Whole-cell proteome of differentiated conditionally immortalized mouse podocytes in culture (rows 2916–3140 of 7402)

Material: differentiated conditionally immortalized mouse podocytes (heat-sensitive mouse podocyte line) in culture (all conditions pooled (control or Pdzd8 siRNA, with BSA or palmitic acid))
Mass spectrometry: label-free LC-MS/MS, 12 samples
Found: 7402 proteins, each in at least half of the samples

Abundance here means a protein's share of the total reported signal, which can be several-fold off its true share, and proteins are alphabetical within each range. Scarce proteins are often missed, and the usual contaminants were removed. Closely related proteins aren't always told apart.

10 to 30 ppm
Abcb1b [P06795]
Acy1 [Q99JW2]
Add3 [Q9QYB5]
Afg1l [Q3V384]
Agk [Q9ESW4]
Agpat3 [Q9D517]
Akap13 [E9Q394]
Alpl [P09242]
Anp32e [P97822]
Ap2s1 [P62743]
Ap3m1 [Q9JKC8]
Apip [Q9WVQ5]
Aprt [P08030]
Arih2 [Q9Z1K6]
Arl1 [P61211]
Arpc3 [Q9JM76]
Arsk [Q9D2L1]
Atp7a [Q64430]
Bckdha [P50136]
Becn1 [O88597]
Bid [P70444]
Brap [Q99MP8]
Camsap2 [Q8C1B1]
Capn7 [Q9R1S8]
Carmil1 [Q6EDY6]
Casp7 [P97864]
Ccdc91 [Q9D8L5]
Cdh16 [O88338]
Cdh3 [P10287]
Celsr2 [Q9R0M0]
Ciapin1 [Q8WTY4]
Clic5 [Q8BXK9]
Cnn1 [Q08091]
Cnot3 [Q8K0V4]
Crat [P47934]
Crim1 [Q9JLL0]
Cwc15 [Q9JHS9]
Cyp20a1 [Q8BKE6]
Dctn5 [Q9QZB9]
Ddrgk1 [Q80WW9]
Dgka [O88673]
Dhrs7 [Q9CXR1]
Dhx16 [G3X8X0]
Dicer1 [Q8R418]
Dpf2 [Q61103]
Dus3l [Q91XI1]
Dvl3 [Q61062]
Ehbp1 [Q69ZW3]
Ehd2 [Q8BH64]
Eif2d [Q61211]
Eml2 [Q7TNG5]
Erlin1 [Q91X78]
Evi5 [P97366]
Exosc9 [Q9JHI7]
F13a1 [Q8BH61]
Fam50a [Q9WV03]
Fam91a1 [Q3UVG3]
Fbxl20 [Q9CZV8]
Fbxo4 [Q8CHQ0]
Fcho2 [Q3UQN2]
Fchsd1 [Q6PFY1]
Fig4 [Q91WF7]
Fip1l1 [Q9D824]
Fis1 [Q9CQ92]
Fkbp2 [P45878]
Frmd6 [Q8C0V9]
Galk2 [Q68FH4]
Get4 [Q9D1H7]
Ggcx [Q9QYC7]
Glmn [Q8BZM1]
Glt8d1 [Q6NSU3]
Gmpr [Q9DCZ1]
Golm1 [Q91XA2]
Gpalpp1 [Q69ZC8]
Gtf3c5 [Q8R2T8]
Hccs [P53702]
Heatr1 [G3X9B1]
Hmgcl [P38060]
Hs2st1 [Q8R3H7]
Ints9 [Q8K114]
Ipo11 [Q8K2V6]
Irgq [Q8VIM9]
Iws1 [Q8C1D8]
Jak1 [P52332]
Kank1 [E9Q238]
Keap1 [Q9Z2X8]
Kidins220 [E9Q9B7]
L2hgdh [Q91YP0]
Lamtor3 [O88653]
Lancl2 [Q9JJK2]
Larp4 [Q8BWW4]
Ldah [Q8BVA5]
Lig3 [P97386]
Lman2l [P59481]
Lpcat3 [Q91V01]
Lrch3 [Q8BVU0]
Lrrc57 [Q9D1G5]
Lrsam1 [Q80ZI6]
Lum [P51885]
Lypla2 [Q9WTL7]
Maea [Q4VC33]
Mcm4 [P49717]
Mcm6 [P97311]
Mettl16 [Q9CQG2]
Mfap1a [C0HKD8]
Mgat5 [Q8R4G6]
Mib1 [Q80SY4]
Mical3 [Q8CJ19]
Micall1 [Q8BGT6]
Mif [P34884]
Mlst8 [Q9DCJ1]
Mnat1 [P51949]
Mrpl39 [Q9JKF7]
Mrpl40 [Q9Z2Q5]
Mrpl47 [Q8K2Y7]
Mrps15 [Q9DC71]
Mrps31 [Q61733]
Mtmr1 [Q9Z2C4]
Naa35 [Q6PHQ8]
Nat10 [Q8K224]
Nat2 [P50295]
Ndufa12 [Q7TMF3]
Ndufa7 [Q9Z1P6]
Ndufaf1 [Q9CWX2]
Necap2 [Q9D1J1]
Nemf [Q8CCP0]
Nfib [P97863]
Nfxl1 [E9Q8I7]
Ngly1 [Q9JI78]
Nipbl [Q6KCD5]
Nme7 [Q9QXL8]
Nudt21 [Q9CQF3]
Odr4 [Q4PJX1]
Otud7b [B2RUR8]
Pcna [P17918]
Pcyt2 [Q922E4]
Pde12 [Q3TIU4]
Pdgfc [Q8CI19]
Pex11b [Q9Z210]
Pigk [Q9CXY9]
Pigt [Q8BXQ2]
Pin4 [Q9CWW6]
Plin4 [O88492]
Pnpo [Q91XF0]
Pogz [Q8BZH4]
Polr2h [Q923G2]
Polr2m [Q6P6I6]
Ppip5k2 [Q6ZQB6]
Ppm1b [P36993]
Prkacb [P68181]
Prpsap2 [Q8R574]
Psmb3 [Q9R1P1]
Psme3 [P61290]
Psme3ip1 [Q91WE2]
Psmg2 [Q9EST4]
Pstpip1 [P97814]
Pxk [Q8BX57]
Qsox2 [Q3TMX7]
Rab12 [P35283]
Rab9a [Q9R0M6]
Rabl6 [Q5U3K5]
Ranbp9 [P69566]
Raver1 [Q9CW46]
Rbbp5 [Q8BX09]
Rbm26 [Q6NZN0]
Rbm6 [S4R1W5]
Rin3 [P59729]
Rmdn3 [Q3UJU9]
Rufy2 [Q8R4C2]
Saraf [Q8R3Q0]
Sdk1 [Q3UH53]
Selenon [D3Z2R5]
Sestd1 [Q80UK0]
Slc27a4 [Q91VE0]
Slc7a6os [Q7TPE5]
Sltm [Q8CH25]
Smap1 [Q91VZ6]
Snrpd3 [P62320]
Snrpe [P62305]
Snu13 [Q9D0T1]
Snx16 [Q8C080]
Sorbs3 [Q9R1Z8]
Sord [Q64442]
Spast [Q9QYY8]
Spin1 [Q61142]
Spns1 [Q8R0G7]
Srgap1 [Q91Z69]
Ssu72 [Q9CY97]
Stat6 [P52633]
Stk4 [Q9JI11]
Stn1 [Q8K2X3]
Stxbp4 [Q9WV89]
Sumo1 [P63166]
Suox [Q8R086]
Tapt1 [Q4VBD2]
Tbc1d13 [Q8R3D1]
Tcf25 [Q8R3L2]
Tfam [P40630]
Thada [A8C756]
Thoc3 [Q8VE80]
Tmed8 [Q3UHI4]
Tmem245 [B1AZA5]
Tmf1 [B9EKI3]
Tnfrsf10b [Q9QZM4]
Tor3a [Q9ER38]
Tprn [A2AI08]
Traf3 [Q60803]
Trmt2a [Q8BNV1]
Trnt1 [Q8K1J6]
Tut7 [Q5BLK4]
Txnip [Q8BG60]
Ube2h [P62257]
Ubr1 [O70481]
Unc5b [Q8K1S3]
Washc3 [Q9CR27]
Wdfy2 [Q8BUB4]
Wdr70 [Q3TWF6]
Wls [Q6DID7]
Xrcc4 [Q924T3]
Zbtb8os [Q505B7]
Zc3h7b [F8VPP8]
Zfand6 [Q9DCH6]
Zmpste24 [Q80W54]
Znf618 [Q80YY7]
Znf638 [Q61464]